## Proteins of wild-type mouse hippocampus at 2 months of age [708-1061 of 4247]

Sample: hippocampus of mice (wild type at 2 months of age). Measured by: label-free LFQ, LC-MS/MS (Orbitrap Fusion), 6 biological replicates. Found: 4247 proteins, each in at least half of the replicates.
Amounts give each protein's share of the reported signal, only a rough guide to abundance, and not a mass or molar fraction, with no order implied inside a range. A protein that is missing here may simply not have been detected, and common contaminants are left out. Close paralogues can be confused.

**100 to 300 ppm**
- Abhd12 (Lysophosphatidylserine lipase ABHD12)
- Abr (Active breakpoint cluster region-related protein)
- Acaa2 (3-ketoacyl-CoA thiolase, mitochondrial)
- Acat2 (Acetyl-CoA acetyltransferase, cytosolic)
- Acot13 (Acyl-coenzyme A thioesterase 13)
- Acsbg1 (Long-chain-fatty-acid--CoA ligase ACSBG1)
- Actn2 (Alpha-actinin-2)
- Actr1b (Beta-centractin)
- Actr3b (Actin-related protein 3B)
- Adgrl1 (Adhesion G protein-coupled receptor L1)
- Agap2 (Arf-GAP with GTPase, ANK repeat and PH domain-containing protein 2)
- Agk (Acylglycerol kinase, mitochondrial)
- Ahsa1 (Activator of 90 kDa heat shock protein ATPase homolog 1)
- Ak4 (Adenylate kinase 4, mitochondrial)
- Ak5 (Adenylate kinase isoenzyme 5)
- Alg2 (Alpha-1,3/1,6-mannosyltransferase ALG2)
- Ap1g1 (AP-1 complex subunit gamma-1)
- Ap3m2 (AP-3 complex subunit mu-2)
- Appl1 (DCC-interacting protein 13-alpha)
- Aqp4 (Aquaporin-4)
- Arf5 (ADP-ribosylation factor 5)
- Arfgap1 (ADP-ribosylation factor GTPase-activating protein 1)
- Arhgef2 (Rho guanine nucleotide exchange factor 2)
- Arpc5 (Actin-related protein 2/3 complex subunit 5)
- Arpc5l (Actin-related protein 2/3 complex subunit 5-like protein)
- Ass1 (Argininosuccinate synthase)
- Atcay (Caytaxin)
- Atic (Bifunctional purine biosynthesis protein ATIC)
- Atp5mk (ATP synthase F(0) complex subunit k, mitochondrial)
- Auh (Methylglutaconyl-CoA hydratase, mitochondrial)
- Bcas1 (Breast carcinoma-amplified sequence 1 homolog)
- Bcat1 (Branched-chain-amino-acid aminotransferase, cytosolic)
- Bsg (Basigin)
- Cacng8 (Voltage-dependent calcium channel gamma-8 subunit)
- Cacybp (Calcyclin-binding protein)
- Cadm4 (Cell adhesion molecule 4)
- Cask (Peripheral plasma membrane protein CASK)
- Caskin1 (Caskin-1)
- Cd200 (OX-2 membrane glycoprotein)
- Cdh2 (Cadherin-2)
- Cdk5 (Cyclin-dependent kinase 5)
- Cds2 (Phosphatidate cytidylyltransferase 2)
- Celf2 (CUGBP Elav-like family member 2)
- Cfl2 (Cofilin-2)
- Chchd3 (MICOS complex subunit Mic19)
- Ckap5 (Cytoskeleton-associated protein 5)
- Cnksr2 (Connector enhancer of kinase suppressor of ras 2)
- Cops2 (COP9 signalosome complex subunit 2)
- Cops3 (COP9 signalosome complex subunit 3)
- Cops4 (COP9 signalosome complex subunit 4)
- Coro1b (Coronin-1B)
- Coro2b (Coronin-2B)
- Cplx1 (Complexin-1)
- Crk (Adapter molecule crk)
- Ctnnd2 (Catenin delta-2)
- Ctsb (Cathepsin B)
- Cul3 (Cullin-3)
- Cul5 (Cullin-5)
- Cyb5b (Cytochrome b5 type B)
- Ddt (D-dopachrome decarboxylase)
- Dgkb (Diacylglycerol kinase beta)
- Dgkg (Diacylglycerol kinase gamma)
- Diras2 (GTP-binding protein Di-Ras2)
- Dlg1 (Discs large MAGUK scaffold protein 1)
- Dmtn (Dematin)
- Dnaja1 (DnaJ homolog subfamily A member 1)
- Dop1b (Protein DOP1B)
- Dusp3 (Dual specificity protein phosphatase 3)
- Dynlrb1 (Dynein light chain roadblock-type 1)
- Eef1d (Elongation factor 1-delta)
- Eif4a1 (Eukaryotic initiation factor 4A-I)
- Elob (Elongin-B)
- Epha4 (Ephrin type-A receptor 4)
- Epn1 (Epsin-1)
- Eprs1 (Bifunctional glutamate/proline--tRNA ligase)
- Eps15l1 (Epidermal growth factor receptor substrate 15-like 1)
- Etfb (Electron transfer flavoprotein subunit beta)
- Ezr (Ezrin)
- Fbxo2 (F-box only protein 2)
- Flot2 (Flotillin-2)
- Fus (RNA-binding protein FUS)
- Gabrb2 (Gamma-aminobutyric acid receptor subunit beta-2)
- Gad1 (Glutamate decarboxylase 1)
- Gars1 (Glycine--tRNA ligase)
- Gdap1 (Ganglioside-induced differentiation-associated protein 1)
- Gja1 (Gap junction alpha-1 protein)
- Gk (Glycerol kinase)
- Glod4 (Glyoxalase domain-containing protein 4)
- Gmps (GMP synthase [glutamine-hydrolyzing])
- Gna11 (Guanine nucleotide-binding protein subunit alpha-11)
- Gnas (Guanine nucleotide-binding protein G(s) subunit alpha isoforms XLas)
- Gnb5 (Guanine nucleotide-binding protein subunit beta-5)
- Gng12 (Guanine nucleotide-binding protein G(I)/G(S)/G(O) subunit gamma-12)
- Gng2 (Guanine nucleotide-binding protein G(I)/G(S)/G(O) subunit gamma-2)
- Gpr158 (Metabotropic glycine receptor)
- Gps1 (COP9 signalosome complex subunit 1)
- Grb2 (Growth factor receptor-bound protein 2)
- Grm3 (Metabotropic glutamate receptor 3)
- Gsk3b (Glycogen synthase kinase-3 beta)
- Gspt1 (Eukaryotic peptide chain release factor GTP-binding subunit ERF3A)
- H1-0 (Histone H1.0)
- H1-3 (Histone H1.3)
- H2az2/H2az1 (Histone H2A.V)
- Hadhb (Trifunctional enzyme subunit beta, mitochondrial)
- Hagh (Hydroxyacylglutathione hydrolase, mitochondrial)
- Hapln1 (Hyaluronan and proteoglycan link protein 1)
- Hdhd2 (Haloacid dehalogenase-like hydrolase domain-containing protein 2)
- Hebp1 (Heme-binding protein 1)
- Hibadh (3-hydroxyisobutyrate dehydrogenase, mitochondrial)
- Hnrnpa0 (Heterogeneous nuclear ribonucleoprotein A0)
- Hnrnpc (Heterogeneous nuclear ribonucleoproteins C1/C2)
- Hnrnpr (Heterogeneous nuclear ribonucleoprotein Q)
- Hnrnpul2 (Heterogeneous nuclear ribonucleoprotein U-like protein 2)
- Hp1bp3 (Heterochromatin protein 1-binding protein 3)
- Hspa1a (Heat shock 70 kDa protein 1A)
- Inpp1 (Inositol polyphosphate 1-phosphatase)
- Ipo7 (Importin-7)
- Iqsec1 (IQ motif and SEC7 domain-containing protein 1)
- Iqsec2 (IQ motif and SEC7 domain-containing protein 2)
- Itpa (Inosine triphosphate pyrophosphatase)
- Itpka (Inositol-trisphosphate 3-kinase A)
- Kbtbd11 (Kelch repeat and BTB domain-containing protein 11)
- Kctd12 (BTB/POZ domain-containing protein KCTD12)
- Kiaa0513 (Uncharacterized protein KIAA0513)
- Kif1a (Kinesin-like protein KIF1A)
- Kif2a (Kinesin-like protein KIF2A)
- Klc1 (Kinesin light chain 1)
- Lancl1 (Glutathione S-transferase LANCL1)
- Lgalsl (Galectin-related protein)
- Lin7a (Protein lin-7 homolog A)
- Lmna (Prelamin-A/C)
- Lmnb1 (Lamin-B1)
- Lonp1 (Lon protease homolog, mitochondrial)
- Lrrc7 (Leucine-rich repeat-containing protein 7)
- Lxn (Latexin)
- Madd (MAP kinase-activating death domain protein)
- Mal2 (Protein MAL2)
- Maoa (Amine oxidase [flavin-containing] A)
- Map1lc3a (Microtubule-associated protein 1 light chain 3 alpha)
- Map2k4 (Dual specificity mitogen-activated protein kinase kinase 4)
- Mapk3 (Mitogen-activated protein kinase 3)
- Mcu (Calcium uniporter protein, mitochondrial)
- Mgll (Monoglyceride lipase)
- Mgst3 (Glutathione S-transferase 3, mitochondrial)
- Mink1 (Misshapen-like kinase 1)
- Mpc2 (Mitochondrial pyruvate carrier 2)
- Mtatp8 (ATP synthase F(0) complex subunit 8)
- Mtnd4 (NADH-ubiquinone oxidoreductase chain 4)
- Mtnd5 (NADH-ubiquinone oxidoreductase chain 5)
- Myl12b (Myosin regulatory light chain 12B)
- Myo18a (Unconventional myosin-XVIIIa)
- Naca (Nascent polypeptide-associated complex subunit alpha, muscle-specific form)
- Nap1l1 (Nucleosome assembly protein 1-like 1)
- Nap1l4 (Nucleosome assembly protein 1-like 4)
- Nars1 (Asparagine--tRNA ligase, cytoplasmic)
- Naxd (ATP-dependent (S)-NAD(P)H-hydrate dehydratase)
- Naxe (NAD(P)H-hydrate epimerase)
- Ncam2 (Neural cell adhesion molecule 2)
- Nceh1 (Neutral cholesterol ester hydrolase 1)
- Ndrg1 (Protein NDRG1)
- Ndrg3 (Protein NDRG3)
- Ndrg4 (Protein NDRG4)
- Ndufa11 (NADH dehydrogenase [ubiquinone] 1 alpha subcomplex subunit 11)
- Ndufa12 (NADH dehydrogenase [ubiquinone] 1 alpha subcomplex subunit 12)
- Ndufa2 (NADH dehydrogenase [ubiquinone] 1 alpha subcomplex subunit 2)
- Ndufa5 (NADH dehydrogenase [ubiquinone] 1 alpha subcomplex subunit 5)
- Ndufa6 (NADH dehydrogenase [ubiquinone] 1 alpha subcomplex subunit 6)
- Ndufa7 (NADH dehydrogenase [ubiquinone] 1 alpha subcomplex subunit 7)
- Ndufab1 (Acyl carrier protein, mitochondrial)
- Ndufb4 (NADH dehydrogenase [ubiquinone] 1 beta subcomplex subunit 4)
- Ndufb5 (NADH dehydrogenase [ubiquinone] 1 beta subcomplex subunit 5, mitochondrial)
- Ndufb7 (NADH dehydrogenase [ubiquinone] 1 beta subcomplex subunit 7)
- Ndufb8 (NADH dehydrogenase [ubiquinone] 1 beta subcomplex subunit 8, mitochondrial)
- Ndufc2 (NADH dehydrogenase [ubiquinone] 1 subunit C2)
- Ndufs5 (NADH dehydrogenase [ubiquinone] iron-sulfur protein 5)
- Ndufs6 (NADH dehydrogenase [ubiquinone] iron-sulfur protein 6, mitochondrial)
- Nebl (LIM zinc-binding domain-containing Nebulette)
- Necap1 (Adaptin ear-binding coat-associated protein 1)
- Nherf1 (Na(+)/H(+) exchange regulatory cofactor NHE-RF1)
- Nipsnap2 (Protein NipSnap homolog 2)
- Nnt (NAD(P) transhydrogenase, mitochondrial)
- Npm1 (Nucleophosmin)
- Nptx1 (Neuronal pentraxin-1)
- Nptxr (Neuronal pentraxin receptor)
- Nrxn1 (Neurexin-1)
- Nrxn3 (Neurexin-3)
- Nsfl1c (NSFL1 cofactor p47)
- Nt5c (5'(3')-deoxyribonucleotidase, cytosolic type)
- Ntm (Neurotrimin)
- Oat (Ornithine aminotransferase, mitochondrial)
- Pa2g4 (Proliferation-associated protein 2G4)
- Pacs1 (Phosphofurin acidic cluster sorting protein 1)
- Paics (Bifunctional phosphoribosylaminoimidazole carboxylase/phosphoribosylaminoimidazole succinocarboxamide synthetase)
- Pals2 (Protein PALS2)
- Pcca (Propionyl-CoA carboxylase alpha chain, mitochondrial)
- Pccb (Propionyl-CoA carboxylase beta chain, mitochondrial)
- Pcp4 (Calmodulin regulator protein PCP4)
- Pdcd6ip (Programmed cell death 6-interacting protein)
- Pdhx (Pyruvate dehydrogenase protein X component, mitochondrial)
- Pdia6 (Protein disulfide-isomerase A6)
- Pgd (6-phosphogluconate dehydrogenase, decarboxylating)
- Pgls (6-phosphogluconolactonase)
- Pgp (Glycerol-3-phosphate phosphatase)
- Pip4k2b (Phosphatidylinositol 5-phosphate 4-kinase type-2 beta)
- Plxna4 (Plexin-A4)
- Ppa2 (Inorganic pyrophosphatase 2, mitochondrial)
- Ppib (Peptidyl-prolyl cis-trans isomerase B)
- Ppm1h (Protein phosphatase 1H)
- Ppme1 (Protein phosphatase methylesterase 1)
- Ppp1cb (Serine/threonine-protein phosphatase PP1-beta catalytic subunit)
- Ppp2r5d (Serine/threonine-protein phosphatase 2A 56 kDa regulatory subunit)
- Ppp2r5e (Serine/threonine-protein phosphatase 2A 56 kDa regulatory subunit epsilon isoform)
- Ppp5c (Serine/threonine-protein phosphatase 5)
- Prkar1a (cAMP-dependent protein kinase type I-alpha regulatory subunit)
- Prkca (Protein kinase C)
- Prnp (Major prion protein)
- Psap (Prosaposin)
- Psma2 (Proteasome subunit alpha type-2)
- Psma3 (Proteasome subunit alpha type-3)
- Psma6 (Proteasome subunit alpha type-6)
- Psmb1 (Proteasome subunit beta type-1)
- Psmb2 (Proteasome subunit beta type-2)
- Psmb3 (Proteasome subunit beta type-3)
- Psmb5 (Proteasome subunit beta type-5)
- Psmb6 (Proteasome subunit beta type-6)
- Psmc2 (26S proteasome regulatory subunit 7)
- Psmc3 (26S proteasome regulatory subunit 6A)
- Psmc4 (26S proteasome regulatory subunit 6B)
- Psmc5 (26S proteasome regulatory subunit 8)
- Psmd1 (26S proteasome non-ATPase regulatory subunit 1)
- Psmd11 (26S proteasome non-ATPase regulatory subunit 11)
- Psmd3 (26S proteasome non-ATPase regulatory subunit 3)
- Psmd7 (26S proteasome non-ATPase regulatory subunit 7)
- Ptpa (Serine/threonine-protein phosphatase 2A activator)
- Ptpn11 (Tyrosine-protein phosphatase non-receptor type 11)
- Ptprd (Receptor-type tyrosine-protein phosphatase delta)
- Ptprs (Receptor-type tyrosine-protein phosphatase S)
- Purb (Transcriptional regulator protein Pur-beta)
- Pzp (Pregnancy zone protein)
- Rab1b (Ras-related protein Rab-1B)
- Rab35 (Ras-related protein Rab-35)
- Rala (Ras-related protein Ral-A)
- Ranbp1 (Ran-specific GTPase-activating protein)
- Rapgef2 (Rap guanine nucleotide exchange factor 2)
- Rbmxl1 (RNA binding motif protein, X-linked-like-1)
- Reep5 (Receptor expression-enhancing protein 5)
- Relch (RAB11-binding protein RELCH)
- Rgs7 (Regulator of G-protein signaling 7)
- Rogdi (Protein rogdi homolog)
- Rpl10/Rpl10l (Large ribosomal subunit protein uL16)
- Rpl10a (Large ribosomal subunit protein uL1)
- Rpl13 (Large ribosomal subunit protein eL13)
- Rpl14 (Large ribosomal subunit protein eL14)
- Rpl15 (Large ribosomal subunit protein eL15)
- Rpl21 (Large ribosomal subunit protein eL21)
- Rpl23 (Large ribosomal subunit protein uL14)
- Rpl23a (Large ribosomal subunit protein uL23)
- Rpl24 (Large ribosomal subunit protein eL24)
- Rpl27a (Large ribosomal subunit protein uL15)
- Rpl30 (Large ribosomal subunit protein eL30)
- Rpl5 (Large ribosomal subunit protein uL18)
- Rpl9 (Large ribosomal subunit protein uL6)
- Rplp1 (Large ribosomal subunit protein P1)
- Rpn1 (Dolichyl-diphosphooligosaccharide--protein glycosyltransferase subunit 1)
- Rpn2 (Dolichyl-diphosphooligosaccharide--protein glycosyltransferase subunit 2)
- Rps11 (Small ribosomal subunit protein uS17)
- Rps12 (Small ribosomal subunit protein eS12)
- Rps13 (Small ribosomal subunit protein uS15)
- Rps16 (Small ribosomal subunit protein uS9)
- Rps17 (Small ribosomal subunit protein eS17)
- Rps18 (Small ribosomal subunit protein uS13)
- Rps19 (Small ribosomal subunit protein eS19)
- Rps2 (Small ribosomal subunit protein uS5)
- Rps5 (Small ribosomal subunit protein uS7)
- Rps6 (Small ribosomal subunit protein eS6)
- Rps9 (Small ribosomal subunit protein uS4)
- Rtcb (RNA-splicing ligase RtcB homolog)
- Rufy3 (Protein RUFY3)
- S100b (Protein S100-B)
- Sacm1l (Phosphatidylinositol-3-phosphatase SAC1)
- Samm50 (Sorting and assembly machinery component 50 homolog)
- Sbf1 (Myotubularin-related protein 5)
- Scai (Protein SCAI)
- Scamp5 (Secretory carrier-associated membrane protein 5)
- Sccpdh (Saccharopine dehydrogenase-like oxidoreductase)
- Scn2a (Sodium channel protein type 2 subunit alpha)
- Septin2 (Septin-2)
- Serpina1a (Alpha-1-antitrypsin 1-1)
- Set (Protein SET)
- Sfxn1 (Sideroflexin-1)
- Shank1 (SH3 and multiple ankyrin repeat domains protein 1)
- Slc2a3 (Solute carrier family 2, facilitated glucose transporter member 3)
- Slc32a1 (Vesicular inhibitory amino acid transporter)
- Slc4a10 (Sodium-driven chloride bicarbonate exchanger)
- Slc6a17 (Sodium-dependent neutral amino acid transporter SLC6A17)
- Smarcd1 (SWI/SNF-related matrix-associated actin-dependent regulator of chromatin subfamily D member 1)
- Snd1 (Staphylococcal nuclease domain-containing protein 1)
- Spr (Sepiapterin reductase)
- Sptb (Spectrin beta chain, erythrocytic)
- Srgap3 (SLIT-ROBO Rho GTPase-activating protein 3)
- Srsf3 (Serine/arginine-rich splicing factor 3)
- Strap (Serine-threonine kinase receptor-associated protein)
- Sugt1 (Protein SGT1 homolog)
- Synpr (Synaptoporin)
- Tardbp (TAR DNA-binding protein 43)
- Tbc1d24 (TBC1 domain family member 24)
- Tceal5 (Transcription elongation factor A protein-like 5)
- Thop1 (Thimet oligopeptidase)
- Tprg1l (Tumor protein p63-regulated gene 1-like protein)
- Trim28 (Transcription intermediary factor 1-beta)
- Trim3 (Tripartite motif-containing protein 3)
- Trio (Triple functional domain protein)
- Ttyh1 (Protein tweety homolog 1)
- Twf2 (Twinfilin-2)
- Txnl1 (Thioredoxin-like protein 1)
- Ube2l3 (Ubiquitin-conjugating enzyme E2 L3)
- Ube2o ((E3-independent) E2 ubiquitin-conjugating enzyme UBE2O)
- Ubqln2 (Ubiquilin-2)
- Uchl3/Uchl4 (Ubiquitin carboxyl-terminal hydrolase isozyme L3)
- Ugp2 (UTP--glucose-1-phosphate uridylyltransferase)
- Unc13a (Protein unc-13 homolog A)
- Uqcr10 (Cytochrome b-c1 complex subunit 9)
- Usp14 (Ubiquitin carboxyl-terminal hydrolase 14)
- Utrn (Utrophin)
- Vapb (Vesicle-associated membrane protein-associated protein B)
- Vat1 (Synaptic vesicle membrane protein VAT-1 homolog)
- Vat1l (Synaptic vesicle membrane protein VAT-1 homolog-like)
- Vcan (Versican core protein)
- Vcl (Vinculin)
- Vps26b (Vacuolar protein sorting-associated protein 26B)
- Wars1 (Tryptophan--tRNA ligase, cytoplasmic)
- Xpo1 (Exportin-1)
- Yars1 (Tyrosine--tRNA ligase, cytoplasmic)
- Ykt6 (Synaptobrevin homolog YKT6)

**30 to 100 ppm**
- Adk (Adenosine kinase)
- Aldh1b1 (Aldehyde dehydrogenase X, mitochondrial)
- Apoa1 (Apolipoprotein A-I)
- Cdc37 (Hsp90 co-chaperone Cdc37)
- Cdh13 (Cadherin-13)
- Cops5 (COP9 signalosome complex subunit 5)
- Eif4b (Eukaryotic translation initiation factor 4B)
- Hadh (Hydroxyacyl-coenzyme A dehydrogenase, mitochondrial)
- Lypla2 (Acyl-protein thioesterase 2)
- Mthfd1 (C-1-tetrahydrofolate synthase, cytoplasmic)
- Myef2 (Myelin expression factor 2)
- Pin1 (Peptidyl-prolyl cis-trans isomerase NIMA-interacting 1)
- Prep (Prolyl endopeptidase)
- Psmd12 (26S proteasome non-ATPase regulatory subunit 12)
- Rad23b (UV excision repair protein RAD23 homolog B)
- Shank2 (SH3 and multiple ankyrin repeat domains 2)
- Stx12 (Syntaxin-12)
- Syncrip (Heterogeneous nuclear ribonucleoprotein Q)
- Tecr (Very-long-chain enoyl-CoA reductase)
- Twf1 (Twinfilin-1)